PA14_06130 – Virginiamycin B lyase, Pseudomonas aeruginosa

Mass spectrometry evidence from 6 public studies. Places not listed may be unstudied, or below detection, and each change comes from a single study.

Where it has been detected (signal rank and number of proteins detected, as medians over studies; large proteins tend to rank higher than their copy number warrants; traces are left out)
* pellicle biofilm [#380 of 1800 (1 study)]
* cultured cells [#1100 of 2700 (5 studies, 670 to 1500)]

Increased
* 10 h vs 1 h of growth — Pseudomonas aeruginosa PA14 liquid cultures — 1.7× (n=4)

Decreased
* nutrient-replete growth vs 48 h nitrogen starvation — Pseudomonas aeruginosa UCBPP-PA14 cells in MOPS minimal medium — 5.4× (n=4)